**cct7 (T-complex protein 1 subunit eta) in Xenopus tropicalis [Q5D024]**

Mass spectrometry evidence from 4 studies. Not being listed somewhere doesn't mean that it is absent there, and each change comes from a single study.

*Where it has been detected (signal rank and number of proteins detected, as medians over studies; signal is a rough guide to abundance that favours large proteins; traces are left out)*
embryo | #69 of 1900 (1 study)
toe tip | #290 of 2300 (1 study)
toe tip with claw | #420 of 2100 (1 study)
back skin | #480 of 2100 (1 study)

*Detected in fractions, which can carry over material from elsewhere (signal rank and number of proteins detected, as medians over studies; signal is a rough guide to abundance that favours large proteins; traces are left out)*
skin, stratum corneum | #230 of 1200 (1 study)

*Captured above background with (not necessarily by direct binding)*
HA-E2f1 pull-down vs control pull-down [anti-HA immunoprecipitates from stage 8 Xenopus tropicalis embryos]: 4.2x (n=2)